# Snx14 (Sorting nexin-14), Mus musculus [Q8BHY8]

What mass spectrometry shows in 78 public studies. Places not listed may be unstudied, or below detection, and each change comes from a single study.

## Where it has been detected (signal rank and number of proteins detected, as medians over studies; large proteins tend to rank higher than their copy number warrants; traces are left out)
  IMG microglial cells: #1800 of 8100 (1 study)
  liver endothelial cells: #2100 of 4100 (1 study)
  hippocampal neurons: #3700 of 8000 (1 study)
  pancreas: #3900 of 7900 (1 study)
  colon epithelium (Mus musculus with Citrobacter rodentium): #3600 of 6300 (1 study)
  liver sinusoidal endothelial cells: #3700 of 6500 (1 study)
  cerebral cortex: #3900 of 7500 (2 studies, 3500 to 4400)
  striatum: #4300 of 8800 (1 study)
  lung: #4400 of 9100 (3 studies, 3700 to 5000)
  round spermatids: #3900 of 7000 (1 study)
  bone marrow-derived macrophages: #3900 of 7000 (2 studies, 3400 to 4400)
  cortex: #3800 of 6700 (1 study)
  kidney: #4000 of 7400 (3 studies, 3500 to 4100)
  cortical neurons: #4400 of 8600 (1 study)
  splenic red pulp macrophages: #3800 of 6400 (1 study)
  spinal cord stem cell cultures: #3300 of 4900 (1 study)
  retina: #4100 of 7300 (1 study)
  glomeruli: #4700 of 9700 (1 study)
  pancreatic islets: #4400 of 8500 (2 studies, 3600 to 5300)
  pericytes: #3400 of 5000 (1 study)
  dorsal root ganglion: #4300 of 7900 (3 studies, 2900 to 4600)
  kidney glomerulus: #4600 of 8800 (1 study)
  B16-F10 cells: #4300 of 7400 (1 study)
  microglia: #4100 of 6700 (2 studies, 3300 to 4900)
  brown adipose tissue: #4000 of 6300 (2 studies, 2600 to 5400)
  thalamus: #4800 of 8800 (1 study)
  brain: #4200 of 6900 (10 studies, middle half 3400 to 4600)
  liver: #4400 of 7300 (7 studies, 3300 to 6000)
  hippocampus: #4200 of 6800 (5 studies, 4000 to 5000)
  colon epithelial cells: #4300 of 6800 (3 studies, 2500 to 4300)
  brain endothelial cells: #4400 of 7200 (1 study)
  cortical astrocytes: #4300 of 6500 (1 study)
  subcutaneous adipose tissue: #5100 of 8700 (1 study)
  visceral adipose tissue: #5100 of 8700 (1 study)
  hepatocytes: #4900 of 7700 (2 studies, 4900 to 5000)
  primary neurons: #5500 of 9200 (1 study)
  testis: #4900 of 7200 (1 study)
  embryonic fibroblasts: #5500 of 8900 (2 studies, 5000 to 5900)
  intestinal epithelial cells: #5000 of 7300 (1 study)
  lung fibroblasts: #5000 of 7100 (1 study)
  fibroblasts: #5300 of 7900 (1 study)
  colon: #5600 of 8700 (2 studies, 4700 to 6400)
  MIN6 cells: #5400 of 8300 (1 study)
  forebrain: #5300 of 7600 (1 study)
  mammary xenograft tumor (Homo sapiens with Mus musculus): #5500 of 8100 (1 study)

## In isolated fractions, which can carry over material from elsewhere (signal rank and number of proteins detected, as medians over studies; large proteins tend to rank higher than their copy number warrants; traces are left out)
  brain microvessels, microvascular fragments: #2200 of 9100 (1 study)

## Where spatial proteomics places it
  endoplasmic reticulum and golgi apparatus (UniProt gives lysosome and late endosome membrane): E14TG2a cells

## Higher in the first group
  TLR9 ligand added vs none, in wild-type B cells stimulated with anti-IgM and anti-CD40 [splenic CD23+ B cells from mice, purified and stimulated in vitro]: 1.4x (n=4)
  GATA-2 -77 enhancer mutant vs wild type [FACS-sorted blood progenitor cells from mice]: 3.3x (n=3)
  beta-cell Vps41 knockout vs floxed control [pancreatic islets of female mice]: 2.2x (n=3)
  zygotene vs leptotene spermatocytes [sorted male germ cells from mouse testis]: 4.1x (n=3)
  early diplotene vs late pachytene spermatocytes [sorted male germ cells from mouse testis]: 2x (n=3)

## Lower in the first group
  high-fat diet vs normal chow diet [interscapular brown adipose tissue of mice]: 1.4x (n=4)
  hepatocyte Tsc1 knockout with RagA GTP vs wild type [livers of adult female mice after 24 h fasting]: 1.4x (n=4)
  4F mini-oocytes (day 21) vs in vivo fully grown oocytes [oocyte-like cells (mini-oocytes) induced in culture from mouse embryonic stem cells vs fully grown oocytes collected from ovaries of mice]: 1.7x (n=3)
  round spermatids vs late diplotene spermatocytes [sorted male germ cells from mouse testis]: 2.7x (n=3)

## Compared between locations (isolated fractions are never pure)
  kidney vs brain [Mus musculus]: 1.6x lower (n=2)

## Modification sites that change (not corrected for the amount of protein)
  S766 phosphorylation (Q8BHY8): insulin (100 nM, 10 min) vs no insulin, in control cells [mouse 3T3-L1 adipocytes differentiated in culture]: quantified only in control insulin (n=6)
  S766 phosphorylation (Q8BHY8): TNF vs untreated, both insulin-stimulated [mouse 3T3-L1 adipocytes differentiated in culture]: 2.2x lower (n=4)